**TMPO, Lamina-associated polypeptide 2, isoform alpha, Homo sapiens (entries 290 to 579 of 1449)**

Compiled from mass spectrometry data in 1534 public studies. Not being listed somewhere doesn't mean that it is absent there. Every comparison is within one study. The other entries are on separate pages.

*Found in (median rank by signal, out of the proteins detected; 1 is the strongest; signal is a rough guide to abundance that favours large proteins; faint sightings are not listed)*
  A549-ACE2 cells: rank 510 of 5700 (3 studies, 220 to 660)
  osteoblasts: rank 570 of 7100 (1 study)
  A549 cells (Homo sapiens with Severe acute respiratory syndrome coronavirus 2): rank 430 of 4100 (4 studies, 160 to 580)
  ovarian tumor: rank 580 of 7300 (3 studies, 370 to 660)
  pancreatic cancer cells: rank 540 of 6300 (3 studies, 440 to 650)
  B-ALL cells: rank 290 of 1800 (1 study)
  neurons: rank 520 of 5800 (1 study)
  MM.1S cells: rank 520 of 5600 (8 studies, middle half 310 to 690)
  induced hepatocytes: rank 530 of 5900 (1 study)
  neuroepithelial stem cells: rank 390 of 3200 (1 study)
  Ramos cells: rank 470 of 4500 (5 studies, 250 to 1000)
  CHME3 cells: rank 430 of 3800 (1 study)
  MIA PaCa-2 cells: rank 500 of 5100 (13 studies, middle half 480 to 580)
  LM2 cells: rank 600 of 7400 (1 study)
  epithelial cells: rank 380 of 2900 (1 study)
  OE33 cells: rank 480 of 4600 (2 studies, 440 to 520)
  lung tumor: rank 490 of 4700 (5 studies, 460 to 850)
  A-498 cells: rank 520 of 5300 (2 studies, 440 to 600)
  SK-MEL-28 cells: rank 590 of 7000 (2 studies, 420 to 770)
  striatum: rank 210 of 840 (1 study)
  patient-derived glioblastoma cells: rank 460 of 4100 (1 study)
  B cells: rank 390 of 2900 (3 studies, 15 to 410)
  SNU-C5 cells: rank 650 of 8000 (1 study)
  lung airway cells: rank 280 of 1500 (1 study)
  GSC456 glioblastoma stem cells: rank 610 of 7000 (1 study)
  ileum: rank 440 of 3500 (1 study)
  Huh7 cells (Homo sapiens with Dengue virus): rank 310 of 1800 (1 study)
  T47D cells: rank 480 of 4300 (8 studies, middle half 450 to 520)
  Caco-2 cells (Homo sapiens with Severe acute respiratory syndrome coronavirus 2): rank 520 of 5100 (4 studies, 170 to 640)
  JHOC-5 cells: rank 610 of 6900 (2 studies, 330 to 890)
  tumor: rank 580 of 6200 (1 study)
  SCaBER cells: rank 540 of 5400 (1 study)
  OCI-AML3 cells: rank 490 of 4300 (3 studies, 320 to 560)
  ME-1 cells: rank 560 of 5800 (1 study)
  A549 cells (Homo sapiens with Influenza B virus): rank 540 of 5300 (1 study)
  2102Ep cells: rank 420 of 3200 (1 study)
  A1847 cells: rank 500 of 4400 (1 study)
  HFF-1 cells (Homo sapiens with Human betaherpesvirus 5): rank 540 of 5100 (1 study)
  LS1034 cells: rank 670 of 7900 (1 study)
  TEX cells: rank 620 of 6800 (1 study)
  143B cells: rank 510 of 4500 (1 study)
  cerebral organoids: rank 560 of 5400 (9 studies, middle half 200 to 870)
  AMO-1 cells: rank 480 of 3900 (2 studies, 420 to 530)
  Huh7 cells (Homo sapiens with Poliovirus): rank 320 of 1800 (1 study)
  pancreatic stroma: rank 560 of 5300 (1 study)
  SKM-1 cells: rank 590 of 6000 (1 study)
  iPSC-derived midbrain dopaminergic neurons: rank 630 of 6800 (2 studies, 570 to 690)
  Kasumi-1 cells: rank 510 of 4500 (3 studies, 440 to 600)
  MOLM-13 cells: rank 540 of 4800 (4 studies, 280 to 780)
  H9 embryonic stem cells: rank 520 of 4600 (1 study)
  PL45 cells: rank 380 of 2500 (1 study)
  dermal microvascular endothelial cells: rank 630 of 6700 (2 studies, 210 to 1000)
  H292 cells: rank 320 of 1700 (1 study)
  LS180 cells: rank 810 of 11000 (1 study)
  H1688 cells: rank 360 of 2200 (1 study)
  H4 cells: rank 560 of 5100 (1 study)
  cholangiocytes: rank 680 of 7500 (1 study)
  pancreatic cancer cell lines: rank 470 of 3500 (1 study)
  LUHMES cells: rank 540 of 4700 (2 studies, 190 to 900)
  HepG2 cells: rank 620 of 6000 (20 studies, middle half 410 to 1100)
  HCC827 cells: rank 530 of 4500 (2 studies, 450 to 610)
  SCC61 cells: rank 460 of 3300 (1 study)
  HPAF-II cells: rank 420 of 2700 (3 studies, 410 to 590)
  cerebellar white matter: rank 240 of 890 (1 study)
  iPSC-derived cardiomyocyte differentiation culture: rank 530 of 4400 (1 study)
  HPNE cells: rank 560 of 4900 (1 study)
  umbilical vein endothelial cells: rank 520 of 4100 (6 studies, 320 to 1800)
  A673 cells: rank 620 of 5900 (2 studies, 580 to 660)
  differentiated SH-SY5Y cells: rank 300 of 1300 (1 study)
  Huh7 cells (Homo sapiens with Zika virus): rank 340 of 1800 (1 study)
  iPSC-derived neurons: rank 670 of 6800 (6 studies, 77 to 2000)
  PC-3 and PC-3M cells: rank 420 of 2600 (1 study)
  HaCaT cells (Homo sapiens with Human alphaherpesvirus 1): rank 630 of 5800 (1 study)
  Hep3B2.1-7 cells: rank 670 of 6600 (1 study)
  MO3.13 cells: rank 350 of 1800 (4 studies, 300 to 840)
  SCC-25 cells: rank 470 of 3300 (1 study)
  monocytes (Homo sapiens with Zika virus): rank 440 of 2800 (1 study)
  iPSC-derived retinal pigment epithelium: rank 720 of 7600 (1 study)
  iris: rank 440 of 2800 (1 study)
  293T cells: rank 610 of 5400 (2 studies, 300 to 920)
  MNT-1 cells: rank 630 of 5800 (2 studies, 430 to 840)
  BEAS-2B cells: rank 420 of 2500 (3 studies, 280 to 530)
  cortical neurons: rank 390 of 2200 (1 study)
  Caco-2 cells: rank 560 of 4500 (7 studies, 180 to 3400)
  enteroids: rank 670 of 6300 (1 study)
  craniopharyngioma: rank 500 of 3600 (1 study)
  MDA-MB-231-LM2 cells: rank 630 of 5600 (1 study)
  HBEC3-KT cells: rank 570 of 4600 (1 study)
  MCF10A cells: rank 500 of 3400 (11 studies, middle half 410 to 820)
  melanoma tumor: rank 440 of 2700 (1 study)
  pancreatic tumor epithelium: rank 480 of 3200 (1 study)
  lymphoma cell lines: rank 820 of 9100 (1 study)
  endometrial organoids: rank 280 of 1100 (1 study)
  dentate gyrus: rank 600 of 4900 (1 study)
  RCC4 cells: rank 680 of 6300 (1 study)
  triple-negative breast cancer cells: rank 410 of 2300 (1 study)
  MDA-MB-436 cells: rank 350 of 1600 (1 study)
  HFFF-TERT fibroblasts: rank 720 of 6900 (2 studies, 630 to 800)
  thyroid gland: rank 540 of 4000 (3 studies, 530 to 1000)
  H4 neuroglioma cells: rank 510 of 3500 (1 study)
  MEL202 R625G-DEG cells: rank 770 of 7900 (1 study)
  H1299 cells: rank 740 of 7300 (3 studies, 510 to 990)
  HFFF-TERT fibroblasts (Homo sapiens with Vaccinia virus): rank 730 of 6900 (2 studies, 660 to 800)
  Caki-2 cells: rank 400 of 2100 (2 studies, 300 to 500)
  HEK293T cells (Homo sapiens with Severe acute respiratory syndrome coronavirus 2): rank 630 of 5200 (1 study)
  ECRF24 cells: rank 500 of 3300 (1 study)
  cortical organoids: rank 610 of 4800 (5 studies, 290 to 920)
  glioblastoma cells: rank 620 of 5000 (6 studies, 250 to 1800)
  AGS cells: rank 640 of 5300 (3 studies, 560 to 680)
  olfactory mucosa: rank 510 of 3300 (1 study)
  blood serum: rank 320 of 1300 (1 study)
  transplanted colon organoids: rank 610 of 4700 (1 study)
  OCI-Ly1 cells: rank 790 of 7900 (1 study)
  glioblastoma stem cells: rank 480 of 2900 (2 studies, 120 to 850)
  breast tumor: rank 510 of 3200 (9 studies, middle half 430 to 940)
  SF188 cells: rank 470 of 2800 (1 study)
  epidermal keratinocytes: rank 520 of 3400 (2 studies, 360 to 680)
  T2 cells: rank 620 of 4700 (1 study)
  glomeruli: rank 560 of 3800 (2 studies, 340 to 780)
  HFFF-TERT fibroblasts (Homo sapiens with human cytomegalovirus): rank 690 of 5800 (1 study)
  SW1990 cells: rank 760 of 7000 (1 study)
  colorectal cancer organoids: rank 720 of 6200 (3 studies, 560 to 2100)
  SaOS-2 cells: rank 670 of 5400 (2 studies, 420 to 920)
  teratoma: rank 540 of 3400 (1 study)
  Hs 578T cells: rank 690 of 5600 (2 studies, 680 to 700)
  T-REx-293 cells: rank 770 of 7100 (2 studies, 180 to 1400)
  fibroblasts (Homo sapiens with Murine respirovirus): rank 790 of 7300 (1 study)
  monocyte-derived dendritic cells: rank 420 of 2100 (1 study)
  MDA-MB-435 cells: rank 420 of 2000 (1 study)
  SUM159PT cells: rank 690 of 5600 (6 studies, 190 to 1100)
  A549-ACE2 cells (Homo sapiens with Severe acute respiratory syndrome-related coronavirus): rank 700 of 5700 (1 study)
  patient-derived tumoroids: rank 760 of 6600 (1 study)
  UPMD2 cells: rank 520 of 3200 (1 study)
  ABC-1 cells: rank 540 of 3300 (1 study)
  SUIT-2 cells: rank 450 of 2300 (2 studies, 390 to 510)
  A431/CCKBR cells: rank 560 of 3500 (1 study)
  RPTEC/TERT1 cells: rank 540 of 3300 (2 studies, 480 to 610)
  RERF-LC-KJ cells: rank 540 of 3300 (1 study)
  pheochromocytoma cells: rank 570 of 3600 (1 study)
  trophoblast stem cells: rank 690 of 5200 (2 studies, 580 to 790)
  luminal progenitor cells: rank 730 of 5800 (1 study)
  HK-2 cells: rank 650 of 4600 (2 studies, 150 to 1100)
  induced neurons: rank 740 of 5900 (5 studies, 540 to 990)
  ChiPS4 cells: rank 600 of 3900 (1 study)
  WPMY-1 cells: rank 540 of 3100 (1 study)
  low-density neutrophils: rank 550 of 3200 (1 study)
  tumor pericytes: rank 730 of 5600 (1 study)
  bile duct: rank 510 of 2800 (2 studies, 510 to 520)
  1BR3-hTERT cells: rank 840 of 7400 (1 study)
  rectal cancer: rank 620 of 4000 (1 study)
  breast lobules: rank 290 of 900 (1 study)
  kidney tubules: rank 690 of 5000 (1 study)
  DU145 cells: rank 780 of 6200 (2 studies, 560 to 990)
  RMG-1 cells: rank 500 of 2500 (1 study)
  cerebellum: rank 600 of 3700 (5 studies, 460 to 1100)
  blastocyst: rank 750 of 5800 (1 study)
  adipose tissue mast cells: rank 540 of 3000 (1 study)
  skin-derived mast cells: rank 640 of 4100 (1 study)
  bone marrow plasma cells: rank 700 of 4900 (2 studies, 540 to 860)
  A2780 cells: rank 780 of 6100 (4 studies, 220 to 1300)
  astrocytes (Homo sapiens with Human immunodeficiency virus 1 with Severe acute respiratory syndrome coronavirus 2): rank 750 of 5600 (1 study)
  SK-BR-3 cells: rank 750 of 5600 (3 studies, 150 to 800)
  SiHa cells (Homo sapiens with Human papillomavirus type 16): rank 630 of 3900 (1 study)
  NB1 cells: rank 920 of 8300 (2 studies, 320 to 1500)
  lung adenocarcinoma cells: rank 850 of 7100 (2 studies, 350 to 1300)
  testis: rank 630 of 3900 (2 studies, 330 to 930)
  leukocytes: rank 300 of 880 (1 study)
  HCC1937 cells: rank 640 of 4100 (1 study)
  high-grade glioma: rank 600 of 3500 (2 studies, 500 to 700)
  OE19 cells: rank 580 of 3200 (1 study)
  KGN cells: rank 650 of 4100 (3 studies, 600 to 780)
  iPSC-derived astrocytes: rank 840 of 6800 (4 studies, 760 to 1100)
  HaCaT cells: rank 490 of 2300 (10 studies, middle half 410 to 650)
  neutrophils: rank 550 of 2900 (5 studies, 170 to 1400)
  A549 cells (Homo sapiens with Simian adenovirus Y25 with Severe acute respiratory syndrome coronavirus 2): rank 820 of 6400 (1 study)
  ovarian carcinoma: rank 680 of 4400 (1 study)
  nasal mucosa: rank 650 of 4000 (1 study)
  telencephalic organoids: rank 790 of 5900 (1 study)
  BT-549 cells: rank 800 of 5900 (4 studies, 460 to 1100)
  oral squamous cell carcinoma tissue: rank 430 of 1700 (1 study)
  MDA-MB-468 cells: rank 780 of 5600 (5 studies, 370 to 1700)
  HGEK-16 gingival keratinocytes: rank 580 of 3100 (1 study)
  Tig120 fibroblasts: rank 620 of 3500 (1 study)
  LN-229 cells: rank 470 of 2000 (2 studies, 420 to 510)
  EGI-1 cells: rank 800 of 5800 (1 study)
  NCI-H292 cells: rank 480 of 2000 (1 study)
  HUVEC: rank 820 of 6000 (7 studies, 580 to 2800)
  trigeminal ganglion: rank 510 of 2300 (1 study)
  macrophages: rank 640 of 3600 (2 studies, 570 to 720)
  Panc-1 cells: rank 660 of 3800 (8 studies, middle half 450 to 770)
  iPSC-derived macrophages: rank 780 of 5300 (3 studies, 450 to 1000)
  mature monocyte-derived dendritic cells (Homo sapiens with human herpesvirus 2): rank 670 of 3800 (1 study)
  U2OS cells: rank 750 of 4800 (20 studies, middle half 450 to 1100)
  HPAC cells: rank 530 of 2400 (3 studies, 180 to 760)
  Hs 766T cells: rank 530 of 2400 (2 studies, 510 to 560)
  brainstem organoids: rank 600 of 3000 (1 study)
  colorectal tumor: rank 690 of 4000 (5 studies, 530 to 940)
  BT-20 cells: rank 850 of 6000 (2 studies, 770 to 930)
  VL-17A cells: rank 860 of 6100 (1 study)
  endothelial cells: rank 570 of 2700 (2 studies, 290 to 840)
  monocyte-derived mature dendritic cells (Homo sapiens with Human alphaherpesvirus 2): rank 690 of 3900 (1 study)
  WM239A cells: rank 940 of 7200 (1 study)
  retinal pigment epithelium: rank 940 of 7100 (1 study)
  HFFF2 cells (Homo sapiens with Human betaherpesvirus 5): rank 920 of 6800 (1 study)
  mammary epithelial and breast cancer cell lines: rank 730 of 4300 (1 study)
  N/TERT keratinocytes: rank 770 of 4700 (1 study)
  HFF-1 cells: rank 770 of 4700 (4 studies, 480 to 2300)
  JJN-3 cells: rank 1000 of 8400 (1 study)
  HFFF-TERT fibroblasts (Homo sapiens with Human betaherpesvirus 5): rank 940 of 7000 (2 studies, 770 to 1100)
  nasal epithelium ALI culture: rank 740 of 4300 (1 study)
  293T cells (Homo sapiens with Severe acute respiratory syndrome coronavirus 2): rank 980 of 7600 (1 study)
  colon organoids: rank 650 of 3300 (3 studies, 310 to 1300)
  limbal epithelial stem cells: rank 720 of 4100 (1 study)
  glioma stem cells: rank 950 of 7000 (3 studies, 150 to 970)
  nasal epithelium ALI culture (Homo sapiens with Severe acute respiratory syndrome coronavirus 2): rank 740 of 4300 (1 study)
  RPE1 cells: rank 700 of 3800 (4 studies, 550 to 1500)
  intestinal epithelial cell monolayers: rank 840 of 5500 (1 study)
  WM-266-4 cells: rank 560 of 2500 (1 study)
  femoral artery: rank 690 of 3600 (1 study)
  HFE145 cells: rank 560 of 2400 (1 study)
  NUGC-4 cells: rank 550 of 2300 (1 study)
  gingival fibroblasts (Homo sapiens with Human alphaherpesvirus 1): rank 820 of 5200 (1 study)
  head and neck squamous cell carcinoma tumor: rank 1100 of 9200 (1 study)
  colon submucosa/wall: rank 630 of 3000 (1 study)
  LN-18 cells: rank 540 of 2300 (1 study)
  HGEK-16 gingival keratinocytes (Homo sapiens with Aggregatibacter aphrophilus): rank 660 of 3300 (1 study)
  ARPE-19 cells: rank 940 of 6600 (2 studies, 630 to 1200)
  SK-N-SH cells (Homo sapiens with Japanese encephalitis virus): rank 650 of 3200 (1 study)
  intestine: rank 560 of 2400 (2 studies, 310 to 820)
  hematopoietic stem cells: rank 680 of 3500 (1 study)
  SK-MEL-2 cells: rank 940 of 6600 (1 study)
  monocyte-derived mature dendritic cells: rank 730 of 3900 (1 study)
  trophectoderm stem cells: rank 640 of 3000 (1 study)
  HGEK-16 gingival keratinocytes (Homo sapiens with Aggregatibacter actinomycetemcomitans): rank 680 of 3300 (1 study)
  LPS141 cells: rank 960 of 6600 (1 study)
  786-O cells: rank 430 of 1400 (2 studies, 310 to 550)
  PC-3 cells: rank 850 of 5200 (9 studies, middle half 500 to 1800)
  KCNR cells: rank 1100 of 8700 (1 study)
  U251 cells: rank 870 of 5400 (3 studies, 270 to 1400)
  LNCaP cells: rank 840 of 5000 (8 studies, middle half 310 to 1300)
  dermal lymphatic endothelial cells: rank 810 of 4600 (1 study)
  NCH82 cells: rank 610 of 2600 (1 study)
  cerebellar cortex: rank 400 of 1100 (2 studies, 190 to 620)
  iPSC-derived cardioids: rank 810 of 4600 (1 study)
  HT-1080 cells: rank 850 of 5000 (5 studies, 510 to 1300)
  intracellular in epithelial cells (Pseudomonas aeruginosa with Homo sapiens): rank 780 of 4200 (1 study)
  subplate: rank 340 of 830 (1 study)
  MAST109 cells: rank 1100 of 8700 (1 study)
  meningioma: rank 480 of 1600 (2 studies, 280 to 680)
  monocyte-derived mature dendritic cells (Homo sapiens with Human alphaherpesvirus 1): rank 750 of 3900 (1 study)
  monocyte-derived macrophages: rank 750 of 3900 (10 studies, middle half 630 to 830)
  thoracic aorta: rank 1000 of 6800 (1 study)
  THP-1 macrophages: rank 760 of 4000 (10 studies, middle half 500 to 1300)
  cancer cell lines: rank 1000 of 6900 (2 studies, 670 to 1400)
  colon goblet cells: rank 1000 of 6800 (1 study)
  dermal fibroblasts: rank 900 of 5300 (10 studies, middle half 410 to 1100)
  CFPAC-1 cells: rank 570 of 2200 (2 studies, 480 to 670)
  exocrine pancreas: rank 940 of 5800 (2 studies, 580 to 1300)
  astrocytes (Homo sapiens with Severe acute respiratory syndrome coronavirus 2): rank 920 of 5600 (1 study)
  muscle-tendon tissue: rank 680 of 3000 (1 study)
  IGROV1 cells: rank 900 of 5200 (1 study)
  SK-N-SH cells: rank 720 of 3300 (1 study)
  skin: rank 740 of 3400 (11 studies, middle half 610 to 1000)
  lung: rank 700 of 3100 (9 studies, middle half 660 to 830)
  OKF6/TERT1 cells: rank 810 of 4100 (1 study)
  SK-N-SH cells (Homo sapiens with West Nile virus): rank 710 of 3200 (1 study)
  iPSC-derived dopaminergic neurons: rank 1200 of 8800 (1 study)
  HCA2 fibroblasts: rank 560 of 2000 (1 study)
  U-87 MG cells: rank 910 of 5200 (4 studies, 770 to 1200)
  mature monocyte-derived dendritic cells: rank 780 of 3800 (1 study)
  MDA-MB-415 cells: rank 810 of 4000 (1 study)
  astrocytes: rank 800 of 4000 (3 studies, 86 to 1400)
  bone marrow stromal stem cells: rank 770 of 3700 (1 study)
  terminal ileum: rank 500 of 1500 (1 study)
  skin mast cells: rank 690 of 2900 (1 study)
  ileal surface epithelium: rank 420 of 1100 (1 study)
  distal colon: rank 510 of 1600 (1 study)
  endometrium: rank 810 of 4000 (1 study)
  articular chondrocytes: rank 1100 of 7200 (1 study)
  QBI-293 cells: rank 1100 of 7000 (1 study)
  U937 cells: rank 940 of 5400 (6 studies, 490 to 1600)
  Mono-Mac-6 cells: rank 1000 of 6000 (1 study)
  stem cell-derived cardiomyocyte aggregates: rank 810 of 4000 (1 study)
  midbrain organoids: rank 850 of 4400 (2 studies, 490 to 1200)
  ascending colon: rank 620 of 2300 (1 study)
  iPSC-derived neural stem cells (Homo sapiens with Zika virus): rank 500 of 1500 (1 study)
  intestinal organoid monolayers (Homo sapiens with microbial community): rank 1000 of 6300 (1 study)
  Mast97 cells: rank 1200 of 8700 (1 study)
  OSU-CLL cells: rank 380 of 840 (1 study)
  maternal-fetal contact region: rank 460 of 1200 (1 study)